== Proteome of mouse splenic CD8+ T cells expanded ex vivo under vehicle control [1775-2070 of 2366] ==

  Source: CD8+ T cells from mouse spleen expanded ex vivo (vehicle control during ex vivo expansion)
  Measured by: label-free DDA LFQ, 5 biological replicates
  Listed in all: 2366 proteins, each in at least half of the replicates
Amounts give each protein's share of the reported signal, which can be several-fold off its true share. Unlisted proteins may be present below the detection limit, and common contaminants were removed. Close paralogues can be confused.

Gene name	Accession	Protein name	Share (ppm)	Found in
Eny2	Q9JIX0	Transcription and mRNA export factor ENY2	21	5/5
Sart1	Q9Z315	U4/U6.U5 tri-snRNP-associated protein 1	21	5/5
Gtpbp1	O08582	GTP-binding protein 1	21	5/5
Tacc3	Q9JJ11	Transforming acidic coiled-coil-containing protein 3	21	4/5
Ubl5	Q9EPV8	Ubiquitin-like protein 5	21	4/5
Cops7a	Q9CZ04	COP9 signalosome complex subunit 7a	21	5/5
Ndufb9	Q9CQJ8	NADH dehydrogenase [ubiquinone] 1 beta subcomplex subunit 9	21	5/5
Tnfrsf9	P20334	Tumor necrosis factor receptor superfamily member 9	21	5/5
Ctsc	P97821	Dipeptidyl peptidase 1	21	5/5
Dis3l2	Q8CI75	DIS3-like exonuclease 2	21	3/5
Polr2g	P62488	DNA-directed RNA polymerase II subunit RPB7	21	5/5
Lamp1	P11438	Lysosome-associated membrane glycoprotein 1	21	5/5
Clip1	Q922J3	CAP-Gly domain-containing linker protein 1	21	5/5
Nln	Q91YP2	Neurolysin, mitochondrial	20	5/5
Mapk3	Q63844	Mitogen-activated protein kinase 3	20	5/5
Arhgap4	Q3TE27	Rho GTPase activating protein 4	20	5/5
Ap2m1	P84091	AP-2 complex subunit mu	20	5/5
Actr1b	Q8R5C5	Beta-centractin	20	5/5
Myo1f	P70248	Unconventional myosin-If	20	4/5
Ppig	A2AR02	Peptidyl-prolyl cis-trans isomerase G	20	5/5
Ik	Q9Z1M8	Protein Red	20	5/5
Ndrg2	Q9QYG0	Protein NDRG2	20	5/5
Gnai3	Q9DC51	Guanine nucleotide-binding protein G(i) subunit alpha-3	20	5/5
Rrp36	Q3UFY0	Ribosomal RNA processing protein 36 homolog	20	5/5
Exosc4	Q921I9	Exosome complex component RRP41	20	5/5
Osbp	Q3B7Z2	Oxysterol-binding protein 1	20	5/5
Myl12b/Myl9	Q3THE2	Myosin regulatory light chain 12B	20	4/5
Aurkb	O70126	Aurora kinase B	20	5/5
Nup35	Q8R4R6	Nucleoporin NUP35	20	5/5
Dck	P43346	Deoxycytidine kinase	20	4/5
Lrch4	Q921G6	Leucine-rich repeat and calponin homology domain-containing protein 4	20	5/5
Tm9sf2	P58021	Transmembrane 9 superfamily member 2	20	5/5
Purb	O35295	Transcriptional regulator protein Pur-beta	20	5/5
Msto1	Q2YDW2	Protein misato homolog 1	20	5/5
Ubxn7	Q6P5G6	UBX domain-containing protein 7	20	5/5
Sbds	P70122	Ribosome maturation protein SBDS	20	5/5
Pdlim2	Q8R1G6	PDZ and LIM domain protein 2	20	5/5
Ech1	O35459	Delta(3,5)-Delta(2,4)-dienoyl-CoA isomerase, mitochondrial	20	5/5
Zcchc8	Q9CYA6	Zinc finger CCHC domain-containing protein 8	20	5/5
Pip4k2c	Q91XU3	Phosphatidylinositol 5-phosphate 4-kinase type-2 gamma	20	5/5
Atp2b4	Q6Q477	Plasma membrane calcium-transporting ATPase 4	20	5/5
Thoc7	Q7TMY4	THO complex subunit 7 homolog	20	4/5
Clns1a	Q61189	Methylosome subunit pICln	20	5/5
Dstn	Q9R0P5	Destrin	20	4/5
Prkar2a	P12367	cAMP-dependent protein kinase type II-alpha regulatory subunit	19	5/5
Utp18	Q5SSI6	U3 small nucleolar RNA-associated protein 18 homolog	19	5/5
Uap1l1	Q3TW96	UDP-N-acetylhexosamine pyrophosphorylase-like protein 1	19	5/5
Gbp9	Q8BTS3	Guanylate-binding protein 9	19	5/5
Sh3gl1	Q62419	Endophilin-A2	19	5/5
Ints9	Q8K114	Integrator complex subunit 9	19	5/5
Cul4b	A2A432	Cullin-4B	19	5/5
Keap1	Q9Z2X8	Kelch-like ECH-associated protein 1	19	5/5
Hip1r	Q9JKY5	Huntingtin-interacting protein 1-related protein	19	5/5
Tbcd	Q8BYA0	Tubulin-specific chaperone D	19	5/5
Dnph1	Q80VJ3	5-hydroxymethyl-dUMP N-hydrolase	19	5/5
Phf6	Q9D4J7	PHD finger protein 6	19	5/5
Cd247	P24161	T-cell surface glycoprotein CD3 zeta chain	19	5/5
Stk17b	Q8BG48	Serine/threonine-protein kinase 17B	19	5/5
Dpp9	Q8BVG4	Dipeptidyl peptidase 9	19	5/5
Hirip3	Q8BLH7	HIRA-interacting protein 3	19	5/5
Srp14	P16254	Signal recognition particle 14 kDa protein	19	5/5
Fmr1	P35922	Fragile X messenger ribonucleoprotein 1	19	5/5
Vma22	Q8VE99	Vacuolar ATPase assembly protein VMA22	19	5/5
Lamtor1	Q9CQ22	Ragulator complex protein LAMTOR1	19	5/5
Rela	Q04207	Transcription factor p65	19	5/5
Poldip2	Q91VA6	Polymerase delta-interacting protein 2	19	5/5
Cdc40	Q9DC48	Pre-mRNA-processing factor 17	19	5/5
Gbp5	Q8CFB4	Guanylate-binding protein 5	19	5/5
Aaas	P58742	Aladin	19	5/5
Polr2d	Q9D7M8	DNA-directed RNA polymerase II subunit RPB4	19	5/5
Akr1b10	D3Z494	aldose reductase	19	5/5
Zranb2	Q9R020	Zinc finger Ran-binding domain-containing protein 2	19	4/5
Wdr26	Q8C6G8	WD repeat-containing protein 26	19	4/5
Gcat	O88986	2-amino-3-ketobutyrate coenzyme A ligase, mitochondrial	19	4/5
Szrd1	Q6NXN1	SUZ RNA-binding domain-containing	18	4/5
Cpox	P36552	Oxygen-dependent coproporphyrinogen-III oxidase, mitochondrial	18	5/5
Fam50a	Q9WV03	Protein FAM50A	18	5/5
Wapl	Q65Z40	Wings apart-like protein homolog	18	5/5
Rpap3	Q9D706	RNA polymerase II-associated protein 3	18	5/5
Atg5	Q99J83	Autophagy protein 5	18	4/5
Comt	O88587	Catechol O-methyltransferase	18	4/5
Setd3	Q91WC0	Actin-histidine N-methyltransferase	18	5/5
Cdk5rap3	Q99LM2	CDK5 regulatory subunit-associated protein 3	18	5/5
Ndufa6	Q9CQZ5	NADH dehydrogenase [ubiquinone] 1 alpha subcomplex subunit 6	18	5/5
Gbp2	Q9Z0E6	Guanylate-binding protein 2	18	5/5
Ivd	Q9JHI5	Isovaleryl-CoA dehydrogenase, mitochondrial	18	4/5
Nop16	Q9CPT5	Nucleolar protein 16	18	4/5
Pfdn4	E9Q6U4	Prefoldin subunit 4	18	5/5
Babam2	Q8K3W0	BRISC and BRCA1-A complex member 2	18	5/5
Tmed5	Q9CXE7	Transmembrane emp24 domain-containing protein 5	18	5/5
Hexa	P29416	Beta-hexosaminidase subunit alpha	18	4/5
Jpt2	Q6PGH2	Jupiter microtubule associated homolog 2	18	5/5
Drap1	Q9D6N5	Dr1-associated corepressor	18	4/5
Eps15l1	Q60902	Epidermal growth factor receptor substrate 15-like 1	18	4/5
Ddx20	Q9JJY4	Probable ATP-dependent RNA helicase DDX20	18	5/5
Polr2l	P62876	DNA-directed RNA polymerases I, II, and III subunit RPABC5	18	4/5
Hibadh	Q99L13	3-hydroxyisobutyrate dehydrogenase, mitochondrial	17	5/5
Isoc2a	P85094	Isochorismatase domain-containing protein 2A	17	4/5
Rnaseh2c	Q9CQ18	Ribonuclease H2 subunit C	17	5/5
Tomm22	Q9CPQ3	Mitochondrial import receptor subunit TOM22 homolog	17	5/5
Nipsnap2	O55126	Protein NipSnap homolog 2	17	5/5
Casp7	P97864	Caspase-7	17	5/5
Bysl	O54825	Bystin	17	5/5
Snx6	Q6P8X1	Sorting nexin-6	17	5/5
Seh1l	Q8R2U0	Nucleoporin SEH1	17	5/5
Prex1	Q69ZK0	Phosphatidylinositol 3,4,5-trisphosphate-dependent Rac exchanger 1 protein	17	5/5
Sh3glb1	Q9JK48	Endophilin-B1	17	5/5
Exosc3	Q7TQK4	Exosome complex component RRP40	17	4/5
Ly9	Q01965	T-lymphocyte surface antigen Ly-9	17	5/5
Colgalt1	Q8K297	Procollagen galactosyltransferase 1	17	5/5
Spcs3	Q6ZWQ7	Signal peptidase complex subunit 3	17	5/5
Ngdn	Q9DB96	Neuroguidin	17	4/5
Ndufb10	Q9DCS9	NADH dehydrogenase [ubiquinone] 1 beta subcomplex subunit 10	17	5/5
Fubp3	A2AJ72	Far upstream element (FUSE) binding protein 3	17	5/5
Fnbp4	Q6ZQ03	Formin-binding protein 4	17	5/5
Pum2	Q80U58	Pumilio homolog 2	17	5/5
Smap	Q9R0P4	Small acidic protein	17	5/5
Naxd	Q9CZ42	ATP-dependent (S)-NAD(P)H-hydrate dehydratase	17	5/5
Comtd1	Q8BIG7	Catechol O-methyltransferase domain-containing protein 1	17	3/5
Stat5a	P42230	Signal transducer and activator of transcription 5A	17	5/5
Tsr1	Q5SWD9	Pre-rRNA-processing protein TSR1 homolog	17	4/5
Nelfb	Q8C4Y3	Negative elongation factor B	17	5/5
Cstf3	Q99LI7	Cleavage stimulation factor subunit 3	17	5/5
Clpp	O88696	ATP-dependent Clp protease proteolytic subunit, mitochondrial	17	4/5
Ndufv2	Q9D6J6	NADH dehydrogenase [ubiquinone] flavoprotein 2, mitochondrial	17	5/5
Fam114a2	Q8VE88	Protein FAM114A2	17	5/5
Herc4	Q6PAV2	Probable E3 ubiquitin-protein ligase HERC4	17	5/5
Zc3hc1	Q80YV2	Zinc finger C3HC-type protein 1	17	4/5
Paf1	Q8K2T8	RNA polymerase II-associated factor 1 homolog	17	5/5
Ap1g2	O88512	AP-1 complex subunit gamma-like 2	17	5/5
Tubb2b	Q9CWF2	Tubulin beta-2B chain	17	4/5
Hectd1	Q69ZR2	E3 ubiquitin-protein ligase HECTD1	17	5/5
Gorasp2	Q99JX3	Golgi reassembly-stacking protein 2	17	5/5
Thoc6	Q5U4D9	THO complex subunit 6 homolog	17	5/5
Pik3cd	O35904	Phosphatidylinositol 4,5-bisphosphate 3-kinase catalytic subunit delta isoform	16	5/5
Cnot3	Q8K0V4	CCR4-NOT transcription complex subunit 3	16	5/5
Nudt2	P56380	Bis(5'-nucleosyl)-tetraphosphatase [asymmetrical]	16	5/5
Txlna	Q6PAM1	Alpha-taxilin	16	5/5
Apaf1	O88879	Apoptotic protease-activating factor 1	16	5/5
Celf1	P28659	CUGBP Elav-like family member 1	16	5/5
Nxf1	Q99JX7	Nuclear RNA export factor 1	16	5/5
Snw1	Q9CSN1	SNW domain-containing protein 1	16	4/5
Ptrh2	Q8R2Y8	Peptidyl-tRNA hydrolase 2, mitochondrial	16	5/5
Rrs1	Q9CYH6	Ribosome biogenesis regulatory protein homolog	16	4/5
Lsm4	Q9QXA5	U6 snRNA-associated Sm-like protein LSm4	16	5/5
Psme3ip1	Q91WE2	PSME3-interacting protein	16	4/5
Srsf4	Q8VE97	Serine/arginine-rich splicing factor 4	16	5/5
Naglu	O88325	Alpha-N-acetylglucosaminidase	16	5/5
Drg1	P32233	Developmentally-regulated GTP-binding protein 1	16	5/5
Ddx56	Q9D0R4	Probable ATP-dependent RNA helicase DDX56	16	5/5
Rbbp5	Q8BX09	Retinoblastoma-binding protein 5	16	5/5
Lrrc8c	Q8R502	Volume-regulated anion channel subunit LRRC8C	16	5/5
Ipo11	Q8K2V6	Importin-11	16	5/5
Arhgap17	Q3UIA2	Rho GTPase-activating protein 17	16	5/5
Bms1	Q6PGF5	BMS1 homolog, ribosome assembly protein (Yeast)	16	5/5
Dcp1a	Q91YD3	mRNA-decapping enzyme 1A	16	4/5
Rbm10	Q99KG3	RNA-binding protein 10	16	5/5
Hgs	Q99LI8	Hepatocyte growth factor-regulated tyrosine kinase substrate	16	5/5
Ptgr3	Q8BGC4	Prostaglandin reductase-3	16	5/5
Eif4e2	Q8BMB3	Eukaryotic translation initiation factor 4E type 2	16	5/5
Skic2	Q6NZR5	Superkiller complex protein 2	16	5/5
Pura	P42669	Transcriptional activator protein Pur-alpha	16	3/5
Smarcb1	Q9Z0H3	SWI/SNF-related matrix-associated actin-dependent regulator of chromatin subfamily B member 1	16	4/5
Hpf1	Q8CFE2	Histone PARylation factor 1	16	5/5
Pgm3	Q9CYR6	Phosphoacetylglucosamine mutase	16	4/5
Mapkapk2	P49138	MAP kinase-activated protein kinase 2	16	4/5
Map2k2	Q63932	Dual specificity mitogen-activated protein kinase kinase 2	16	5/5
Frmd8	Q3UFK8	FERM domain-containing protein 8	15	4/5
Gm21992	F7BGR7	RNA-binding protein 14	15	5/5
Ppp4r2	Q0VGB7	Serine/threonine-protein phosphatase 4 regulatory subunit 2	15	5/5
Kdm1a	Q6ZQ88	Lysine-specific histone demethylase 1A	15	5/5
Wdr36	Q3TA68	WD repeat domain 36	15	5/5
Uck2	Q99PM9	Uridine-cytidine kinase 2	15	5/5
Ndufs5	Q99LY9	NADH dehydrogenase [ubiquinone] iron-sulfur protein 5	15	5/5
Ptpn11	P35235	Tyrosine-protein phosphatase non-receptor type 11	15	5/5
Uba5	Q8VE47	Ubiquitin-like modifier-activating enzyme 5	15	4/5
Gys1	Q9Z1E4	Glycogen [starch] synthase, muscle	15	5/5
Padi2	Q08642	Protein-arginine deiminase type-2	15	4/5
Surf6	P70279	Surfeit locus protein 6	15	4/5
Dap	Q91XC8	Death-associated protein 1	15	5/5
Dtx3l	Q3UIR3	E3 ubiquitin-protein ligase DTX3L	15	5/5
Pik3ap1	Q9EQ32	Phosphoinositide 3-kinase adapter protein 1	15	5/5
Slk	O54988	STE20-like serine/threonine-protein kinase	15	4/5
Man2a1	P27046	Alpha-mannosidase 2	15	4/5
Q6PIU9	Q6PIU9	Uncharacterized protein FLJ45252 homolog	15	5/5
Coasy	Q9DBL7	Bifunctional coenzyme A synthase	15	5/5
Mov10	P23249	Putative helicase MOV-10	15	4/5
Brk1	Q91VR8	Protein BRICK1	15	4/5
Alkbh5	Q3TSG4	RNA demethylase ALKBH5	15	5/5
Atrx	Q61687	Transcriptional regulator ATRX	15	5/5
Cdc73	Q8JZM7	Parafibromin	15	5/5
Mrpl37	Q921S7	Large ribosomal subunit protein mL37	15	4/5
Ndufa2	Q9CQ75	NADH dehydrogenase [ubiquinone] 1 alpha subcomplex subunit 2	15	4/5
Hddc2	Q3SXD3	5'-deoxynucleotidase HDDC2	15	4/5
Kctd12	Q6WVG3	BTB/POZ domain-containing protein KCTD12	15	4/5
Ddx47	Q9CWX9	Probable ATP-dependent RNA helicase DDX47	15	4/5
Iigp1	Q9QZ85	Interferon-inducible GTPase 1	15	4/5
Ssbp2/Ssbp3	Q9CYZ8	Single-stranded DNA-binding protein 2	15	4/5
Dcun1d1	Q9QZ73	DCN1-like protein 1	15	5/5
Nup210	Q9QY81	Nuclear pore membrane glycoprotein 210	15	5/5
Atp11b	Q6DFW5	Phospholipid-transporting ATPase IF	14	4/5
Lag3	Q61790	Lymphocyte activation gene 3 protein	14	4/5
Timm8b	P62077	Mitochondrial import inner membrane translocase subunit Tim8 B	14	5/5
Brcc3	P46737	Lys-63-specific deubiquitinase BRCC36	14	4/5
Thyn1	Q91YJ3	Thymocyte nuclear protein 1	14	5/5
Nipsnap3b	Q9CQE1	Protein NipSnap homolog 3B	14	4/5
Pole3	Q9JKP7	DNA polymerase epsilon subunit 3	14	4/5
Prim1	P20664	DNA primase small subunit	14	4/5
Osgep	Q8BWU5	tRNA N6-adenosine threonylcarbamoyltransferase	14	4/5
Ntan1	Q64311	Protein N-terminal asparagine amidohydrolase	14	4/5
Nek7	Q9ES74	Serine/threonine-protein kinase Nek7	14	5/5
Lcmt1	A2RTH5	Leucine carboxyl methyltransferase 1	14	5/5
Lef1	P27782	Lymphoid enhancer-binding factor 1	14	3/5
Atp2b1	G5E829	Plasma membrane calcium-transporting ATPase 1	14	4/5
Nob1	Q8BW10	RNA-binding protein NOB1	14	3/5
Abcf1	Q6P542	ATP-binding cassette sub-family F member 1	14	5/5
Wbp11	Q923D5	WW domain-binding protein 11	14	5/5
Xrcc1	Q60596	DNA repair protein XRCC1	14	5/5
FAM120A	Q6A0A9	Constitutive coactivator of PPAR-gamma-like protein 1	14	5/5
Lamtor5	Q9D1L9	Ragulator complex protein LAMTOR5	14	4/5
Hmgcl	P38060	Hydroxymethylglutaryl-CoA lyase, mitochondrial	14	5/5
Tnfaip8	Q921Z5	Tumor necrosis factor alpha-induced protein 8	14	5/5
Psmf1	Q8BHL8	Proteasome inhibitor PI31 subunit	14	3/5
Prmt3	Q922H1	Protein arginine N-methyltransferase 3	14	4/5
Rpp30	O88796	Ribonuclease P protein subunit p30	14	5/5
Xpo4	Q9ESJ0	Exportin-4	14	5/5
Qrich1	Q3UA37	Transcriptional regulator QRICH1	14	5/5
Man2b2	O54782	Epididymis-specific alpha-mannosidase	14	5/5
Dpf2	Q61103	Zinc finger protein ubi-d4	14	5/5
Ciao2b	Q9D187	Cytosolic iron-sulfur assembly component 2B	14	5/5
Cul2	Q9D4H8	Cullin-2	14	5/5
Rtf1	A2AQ19	RNA polymerase-associated protein RTF1 homolog	13	5/5
Rpl7l1	Q9D8M4	Large ribosomal subunit protein uL30-like 1	13	3/5
Syne3	Q4FZC9	Nesprin-3	13	4/5
Lims1	Q99JW4	LIM and senescent cell antigen-like-containing domain protein 1	13	3/5
Utp4	Q8R2N2	U3 small nucleolar RNA-associated protein 4 homolog	13	5/5
Dap3	Q9ER88	Small ribosomal subunit protein mS29	13	4/5
Gins4	Q99LZ3	DNA replication complex GINS protein SLD5	13	5/5
Gbe1	Q9D6Y9	1,4-alpha-glucan-branching enzyme	13	3/5
Cpsf7	Q8BTV2	Cleavage and polyadenylation specificity factor subunit 7	13	5/5
Ipo9	Q91YE6	Importin-9	13	5/5
Cd2ap	Q9JLQ0	CD2-associated protein	13	5/5
Fxr1	Q61584	RNA-binding protein FXR1	13	5/5
Nup188	Q6ZQH8	Nucleoporin NUP188	13	5/5
Btf3l4	Q9CQH7	Transcription factor BTF3 homolog 4	13	5/5
Gins3	Q9CY94	DNA replication complex GINS protein PSF3	13	4/5
Lsm14a	Q8K2F8	Protein LSM14 homolog A	13	5/5
Trim33	Q99PP7	E3 ubiquitin-protein ligase TRIM33	13	4/5
Klc1	O88447	Kinesin light chain 1	13	5/5
Slc25a1	Q8JZU2	Tricarboxylate transport protein, mitochondrial	13	5/5
Vac14	Q80WQ2	Protein VAC14 homolog	13	5/5
Mrpl15	Q9CPR5	Large ribosomal subunit protein uL15m	13	3/5
Tomm20	Q9DCC8	Mitochondrial import receptor subunit TOM20 homolog	13	5/5
Fbxl8	Q8CIG9	F-box/LRR-repeat protein 8	13	4/5
Nipsnap1	O55125	Protein NipSnap homolog 1	13	3/5
Bpnt1	Q9Z0S1	3'(2'),5'-bisphosphate nucleotidase 1	13	5/5
Itgb1	P09055	Integrin beta-1	13	3/5
Cmtr1	Q9DBC3	Cap-specific mRNA (nucleoside-2'-O-)-methyltransferase 1	13	5/5
Gid8	Q9D7M1	Glucose-induced degradation protein 8 homolog	13	3/5
Mrps34	Q9JIK9	Small ribosomal subunit protein mS34	13	4/5
Prkca	P20444	Protein kinase C alpha type	13	5/5
Thoc3	Q8VE80	THO complex subunit 3	13	5/5
Lbr	Q3U9G9	Delta(14)-sterol reductase LBR	13	4/5
Nsa2	Q9CR47	Ribosome biogenesis protein NSA2 homolog	13	3/5
Lsm12	Q9D0R8	Protein LSM12	13	4/5
Fdxr	Q61578	NADPH:adrenodoxin oxidoreductase, mitochondrial	13	4/5
Ash2l	Q91X20	Set1/Ash2 histone methyltransferase complex subunit ASH2	13	4/5
Cul3	Q9JLV5	Cullin-3	13	5/5
Pdpk1	Q9Z2A0	3-phosphoinositide-dependent protein kinase 1	13	5/5
Nubp1	Q9R060	Cytosolic Fe-S cluster assembly factor NUBP1	13	3/5
Cluh	Q5SW19	Clustered mitochondria protein homolog	13	3/5
Txndc9	Q9CQ79	Thioredoxin domain-containing protein 9	13	5/5
Ppm1f	Q8CGA0	Protein phosphatase 1F	13	4/5
Fam136a	Q9CR98	Protein FAM136A	13	4/5
Gimap5/Gimap3	Q8BWF2	GTPase IMAP family member 5	13	5/5
Nudt16l1	Q8VHN8	Tudor-interacting repair regulator protein	13	5/5
Dcaf8	Q8N7N5	DDB1- and CUL4-associated factor 8	13	4/5
Cdc5l	Q6A068	Cell division cycle 5-like protein	13	3/5
Map4k1	P70218	Mitogen-activated protein kinase kinase kinase kinase 1	13	4/5
Mta1	Q8K4B0	Metastasis-associated protein MTA1	12	5/5
Nt5dc1	Q8C5P5	5'-nucleotidase domain-containing protein 1	12	4/5
Lancl1	O89112	Glutathione S-transferase LANCL1	12	3/5
Napg	Q9CWZ7	Gamma-soluble NSF attachment protein	12	4/5
Nfu1	Q9QZ23	NFU1 iron-sulfur cluster scaffold homolog, mitochondrial	12	4/5
Dnmt1	P13864	DNA (cytosine-5)-methyltransferase 1	12	5/5
Pip4k2a	O70172	Phosphatidylinositol 5-phosphate 4-kinase type-2 alpha	12	5/5
Lat	O54957	Linker for activation of T-cells family member 1	12	5/5
Riox1	Q9JJF3	Ribosomal oxygenase 1	12	5/5
Pde12	Q3TIU4	2',5'-phosphodiesterase 12	12	3/5
Mbd2	Q9Z2E1	Methyl-CpG-binding domain protein 2	12	3/5
Lrch3	Q8BVU0	DISP complex protein LRCH3	12	3/5
Scaf8	Q6DID3	SR-related and CTD-associated factor 8	12	5/5
Zc3h4	Q6ZPZ3	Zinc finger CCCH domain-containing protein 4	12	5/5
Rbm15	Q0VBL3	RNA-binding protein 15	12	5/5
Tnfaip8l2	Q9D8Y7	Tumor necrosis factor alpha-induced protein 8-like protein 2	12	3/5
Ndufv3	Q3U422	NADH:ubiquinone oxidoreductase core subunit V3	12	5/5